Title: clpP3 ATP-dependent Clp protease proteolytic subunit in Rhizobium favelukesii

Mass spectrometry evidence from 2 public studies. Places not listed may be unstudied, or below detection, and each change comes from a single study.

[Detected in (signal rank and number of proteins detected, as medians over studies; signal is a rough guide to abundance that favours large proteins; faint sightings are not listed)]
cultured cells  rank 77 of 3300 (1 study)

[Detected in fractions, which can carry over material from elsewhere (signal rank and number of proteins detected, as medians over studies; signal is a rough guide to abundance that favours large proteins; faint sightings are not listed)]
cultured cells, cytosol  rank 110 of 1800 (1 study)
cultured cells, culture medium  rank 180 of 1000 (1 study)
cultured cells, membranes  rank 380 of 2800 (1 study)